# Vha68-2 (V-type proton ATPase catalytic subunit A isoform 2) in Drosophila melanogaster [Q27331]

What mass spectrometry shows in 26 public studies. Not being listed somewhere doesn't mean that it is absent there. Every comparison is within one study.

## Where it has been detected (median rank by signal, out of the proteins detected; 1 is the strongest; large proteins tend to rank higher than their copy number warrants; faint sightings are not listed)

- midgut [no. 2 of 1400 (3 studies, 1 to 7)]
- preblastoderm embryo extract [no. 40 of 2500 (1 study)]
- trachea [no. 22 of 700 (1 study)]
- prepupa [no. 74 of 6900 (1 study)]
- S2R+ cells [no. 61 of 4200 (1 study)]
- larva [no. 94 of 5100 (2 studies, 38 to 150)]
- female reproductive tract [no. 63 of 1700 (1 study)]
- head [no. 160 of 4600 (4 studies, 70 to 610)]
- whole body [no. 130 of 2500 (4 studies, 48 to 280)]
- testis [no. 240 of 5700 (1 study)]
- embryo [no. 150 of 1600 (1 study)]
- S2 cells (Drosophila melanogaster with Cricket paralysis virus) [no. 160 of 1400 (1 study)]
- S2 cells [no. 160 of 1400 (1 study)]
- flight muscle [no. 260 of 2200 (1 study)]
- male accessory gland [no. 360 of 1500 (1 study)]

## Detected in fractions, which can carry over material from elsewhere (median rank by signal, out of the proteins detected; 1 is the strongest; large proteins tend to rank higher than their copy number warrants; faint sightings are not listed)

- L2-4 cells, cytoplasm [no. 140 of 3300 (1 study)]
- L2-4 cells, membranes [no. 170 of 3900 (1 study)]
- S2 cells, lipid droplets [no. 240 of 4100 (1 study)]
- L2-4 cells, soluble nuclear extract [no. 240 of 3800 (1 study)]
- ovarian somatic cells, chromatin [no. 130 of 690 (1 study)]
- L2-4 cells, chromatin [no. 300 of 3400 (1 study)]
- L2-4 cells, final pellet [no. 420 of 3300 (1 study)]
- brain, mitochondria [no. 540 of 2000 (1 study)]
- Kc167 cells, nucleus [no. 850 of 3600 (1 study)]

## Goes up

- P. entomophila infection (6 h) vs uninfected, in dissected guts of adult male Drosophila melanogaster: 2.2-fold (n=5)
- P. entomophila infection (16 h) vs uninfected, in dissected guts of adult male Drosophila melanogaster: 2.2-fold (n=5)
- P. entomophila infection (16 h) vs uninfected, in dissected guts of adult female Drosophila melanogaster: 2.7-fold (n=5)

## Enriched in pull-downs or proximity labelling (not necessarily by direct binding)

- dSTING-MiniTurbo pull-down vs EGFP control, in streptavidin pull-downs of biotinylated proteins from Drosophila S2 cells: 6.4-fold (n=6)